Glyceraldehyde 3-phosphate

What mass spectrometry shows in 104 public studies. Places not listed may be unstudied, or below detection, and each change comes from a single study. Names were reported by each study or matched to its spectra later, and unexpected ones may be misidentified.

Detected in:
- liver (Mus musculus) [8 studies]
- heart (Mus musculus) [5 studies]
- cultured cells (Saccharomyces cerevisiae) [4 studies]
- blood plasma (Homo sapiens) [3 studies]
- left ventricle (Homo sapiens) [3 studies]
- K562 cells (Homo sapiens) [2 studies]
- red blood cells (Homo sapiens) [2 studies]
- right ventricle (Homo sapiens) [2 studies]
- HEK293 cells (Homo sapiens) [2 studies]
- HEK293T cells (Homo sapiens) [2 studies]
- CD8+ T cells (Mus musculus) [2 studies]
- retina (Mus musculus) [2 studies]
- frontal cortex (Mus musculus) [2 studies]
- infected red blood cells (Plasmodium falciparum with Homo sapiens) [2 studies]
- L1 larva (Caenorhabditis elegans) [1 study]
- larva (Danio rerio) [1 study]
- whole body (Drosophila melanogaster) [1 study]
- whole body (Drosophila pseudoobscura) [1 study]
- whole body (Drosophila sechellia) [1 study]
- whole body (Drosophila simulans) [1 study]
- fruit (Eriobotrya japonica) [1 study]
- cultured cells (Escherichia coli) [1 study]
- HTR-8/SVneo cells (Homo sapiens) [1 study]
- cerebrospinal fluid (Homo sapiens) [1 study]
- blood platelets (Homo sapiens) [1 study]
- HK-2 cells (Homo sapiens) [1 study]
- 786-O cells (Homo sapiens) [1 study]
- 786-M1A cells (Homo sapiens) [1 study]
- 786-M2A cells (Homo sapiens) [1 study]
- HOG cells (Homo sapiens) [1 study]
- monocyte-derived macrophages (Homo sapiens) [1 study]
- monocyte-derived macrophages (Homo sapiens with Leishmania donovani) [1 study]
- midbrain organoids (Homo sapiens) [1 study]
- SGBS adipocytes (Homo sapiens) [1 study]
- blood serum (Homo sapiens) [1 study]
- colorectal cancer cells (Homo sapiens) [1 study]
- KURAMOCHI cells (Homo sapiens) [1 study]
- cortical organoids (Homo sapiens) [1 study]
- feces (Homo sapiens) [1 study]
- skin-derived cells (Homo sapiens) [1 study]
- U2OS cells (Homo sapiens) [1 study]
- pulmonary artery smooth muscle cells (Homo sapiens) [1 study]
- lymphoblastoid cells (Homo sapiens) [1 study]
- lung tumor (Homo sapiens) [1 study]
- MIA PaCa-2 cells (Homo sapiens) [1 study]
- iPSC-derived microglia (Homo sapiens) [1 study]
- SEM cells (Homo sapiens) [1 study]
- MDA-MB-231 cells (Homo sapiens) [1 study]
- IMR-90 cells (Homo sapiens) [1 study]
- A-498 cells (Homo sapiens) [1 study]
- UMRC-2 cells (Homo sapiens) [1 study]
- UMRC-6 cells (Homo sapiens) [1 study]
- clear cell renal cell carcinoma (Homo sapiens) [1 study]
- kidney (Homo sapiens) [1 study]
- right atrium (Homo sapiens) [1 study]
- liver (Macaca fascicularis) [1 study]
- blood serum (Macaca fascicularis) [1 study]
- hepatic portal vein serum (Macaca fascicularis) [1 study]
- bone marrow (Mus musculus) [1 study]
- peritoneal macrophages (Mus musculus) [1 study]
- kidney cortex (Mus musculus) [1 study]
- quadriceps muscle (Mus musculus) [1 study]
- intestinal organoids (Mus musculus) [1 study]
- lung (Mus musculus) [1 study]
- CD4+ T cells (Mus musculus) [1 study]
- hematopoietic stem and progenitor cells (Mus musculus) [1 study]
- intestinal epithelial cells (Mus musculus) [1 study]
- Fh1fl/fl cells (Mus musculus) [1 study]
- Fh1-/- cells (Mus musculus) [1 study]
- kidney epithelial cells (Mus musculus) [1 study]
- blood serum (Mus musculus) [1 study]
- mesenchymal stem cells (Mus musculus) [1 study]
- kidney (Mus musculus) [1 study]
- dorsal root ganglion (Mus musculus) [1 study]
- HY19636 cells (Mus musculus) [1 study]
- spleen B cells (Mus musculus) [1 study]
- cerebrospinal fluid (Mus musculus) [1 study]
- skeletal muscle (Mus musculus) [1 study]
- Pfa1 cells (Mus musculus) [1 study]
- lung tumor-derived cell lines (Mus musculus) [1 study]
- brown adipose tissue (Mus musculus) [1 study]
- 3T3-L1 cells (Mus musculus) [1 study]
- brain (Mus musculus) [1 study]
- astrocytes (Mus musculus) [1 study]
- bone marrow-derived macrophages (Mus musculus with Mycobacterium tuberculosis) [1 study]
- small cell lung cancer cells (Mus musculus) [1 study]
- skeletal muscle (Oryctolagus cuniculus) [1 study]
- infected red blood cells (Plasmodium falciparum) [1 study]
- fruit (Prunus armeniaca) [1 study]
- blood plasma (Rattus norvegicus) [1 study]
- liver (Rattus norvegicus) [1 study]
- cecal microbiota (microbial community) [1 study]

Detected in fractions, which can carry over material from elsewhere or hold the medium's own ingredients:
- cardiac fibroblasts, culture medium (Homo sapiens) [1 study]
- mesenchymal stem cells, mitochondria (Mus musculus) [1 study]
- reactor water, culture medium (microbial community) [1 study]

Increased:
- albiflorin vs saline, in chronically stressed rats [plasma of adult male Sprague-Dawley rats]: 1.5x (n=8)
- GOT1 knockout vs wild type, activated for 24 h [OT-I CD8+ T cells from mouse spleen and lymph nodes, activated in culture with anti-CD3 and anti-CD28]: 4.9x (n=3)
- DCVC (6 h) vs untreated [human HTR-8/SVneo trophoblast cells]: 2.8x (n=5)
- DCVC (12 h) vs untreated [human HTR-8/SVneo trophoblast cells]: 2x (n=5)
- Dars2 knockout vs control, both Dars2 fl/fl mice given tamoxifen [intestinal epithelial cells from the proximal small intestine of adult Dars2 fl/fl mice]: 7.9x (n=8)
- TRACK transgenic vs wild type, both on regular chow [kidney cortex of adult male C57BL/6 mice]: 4.8x (n=4)
- severe hyperglycemia (streptozotocin diabetes, standard insulin) vs non-diabetic control [kidney cortex of male Sprague Dawley rats]: 2x (n=12)
- Fh1 knockout vs Fh1 floxed, both with Cas9 only [Fh1 floxed mouse kidney epithelial cells expressing Cas9]: 1.9x (n=3)
- ndufs2-/- vs wild type [whole 7-day-old zebrafish larvae]: 9.4x (n=3)
- 50 uM BCS for 14 days vs vehicle, in RFP-expressing cells [human SEM leukemia cells expressing RFP]: 2.3x (n=3)
- 50 uM BCS for 14 days vs vehicle, in AOX-overexpressing cells [human SEM leukemia cells overexpressing AOX]: 2.3x (n=3)
- BCS vs vehicle [human SEM leukemia cells]: 3.5x (n=3)
- rosiglitazone vs no rosiglitazone, both with GW9662 [human SGBS cells differentiated into adipocytes in culture (intracellular extracts)]: 2.3x (n=4)
- rosiglitazone vs untreated differentiation [human SGBS cells differentiated in culture into adipocytes]: 11x (n=4)
- 10 µM MINCH vs untreated [human SGBS cells differentiated in culture into adipocytes]: 3.8x (n=4)

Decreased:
- day 7 of differentiation vs day 0, control siRNA [mouse 3T3-L1 cells]: 2.4x (n=3)
- IL-1α plus S3QEL1.2 vs IL-1α alone [primary astrocytes cultured from cortex and hippocampus of postnatal wild-type mice]: 4.5x (n=4)
- galactose vs glucose as sole sugar source [Mycobacterium tuberculosis-infected bone marrow-derived macrophages from C57BL/6 mice, differentiated in culture with M-CSF]: 4x (n=3)
- G6pd knockout vs G6pd control [activated splenic naive CD8+ T cells from male C57BL/6J mice, cultured with anti-CD3, anti-CD28 and IL-2 for 24 h]: 28x (n=3)
- codY mutant vs wild type, 6 h [Staphylococcus aureus UAMS-1 cells grown in TSB with 14 mM glucose]: 2.1x (n=3)
- 2 h methionine removal vs 0 h (methionine-supplemented) [met6 knockout Saccharomyces cerevisiae CEN.PK cells]: 1.8x (n=3)
- 4 h methionine removal vs 0 h (methionine-supplemented) [met6 knockout Saccharomyces cerevisiae CEN.PK cells]: 2.9x (n=3)
- 15 h methionine removal vs 0 h (methionine-supplemented) [met6 knockout Saccharomyces cerevisiae CEN.PK cells]: 6.2x (n=3)
- 15 h after SAM withdrawal vs 0 h [SAM1 SAM2 double-knockout Saccharomyces cerevisiae cells (CEN.PK)]: 2.9x (n=3)
- young (5-6 months) vs old (26 months), both untreated [hearts of 5-6-month-old C57BL/6 mice vs hearts of 26-month-old C57BL/6 mice]: 1.8x (n=10)
- CHCHD10 S55L mutant vs wild type at 125 days [heart tissue of mice]: 5.4x (n=6)
- CHCHD10 S55L mutant vs wild type at 225 days [heart tissue of mice]: 3.6x (n=5)
- UQCRC1 knockout vs wild type [human HEK293T cells]: 3.6x (n=6)
- GPD1 overexpression vs GFP [human HEK293T cells with reconstituted ChREBP-MLX]: 2.6x (n=3)
- DON vs untreated [HY19636 mouse pancreatic ductal adenocarcinoma cells]: 2.2x (n=3)
- P. falciparum-infected vs uninfected red blood cells, both untreated [magnetically purified Plasmodium falciparum 3D7 trophozoite-infected human red blood cells vs uninfected human red blood cells]: 18x (n=3, technical repeats)
- prenatal rapamycin vs vehicle in Tsc1 knockout [kidneys of newborn (P0) mice]: 2.8x (n=5)
- high-fat diet with 1.5% BHA vs high-fat diet alone [liver of adult male and female C57BL/6J mice]: 1.6x (n=14)
- Leishmania donovani infection (36 h) vs uninfected [human monocyte-derived macrophages differentiated with M-CSF]: 5x (n=5)
- once-weekly prednisone vs vehicle [quadriceps muscle of 6-month-old male DBA/2J-mdx mice]: 5.3x (n=3)
- AP20187 30 min vs vehicle, wild-type ATF4 [human U2OS osteosarcoma cells with AP20187-dimerizable PERK]: 1.6x (n=3)
- AP20187 8 h vs vehicle, wild-type ATF4 [human U2OS osteosarcoma cells with AP20187-dimerizable PERK]: 1.6x (n=3)
- AP20187 24 h vs vehicle, wild-type ATF4 [human U2OS osteosarcoma cells with AP20187-dimerizable PERK]: 1.5x (n=3)
- AP20187 4 h vs vehicle, wild-type ATF4 [human U2OS osteosarcoma cells with AP20187-dimerizable PERK]: 1.5x (n=3); this study has 4 more such comparisons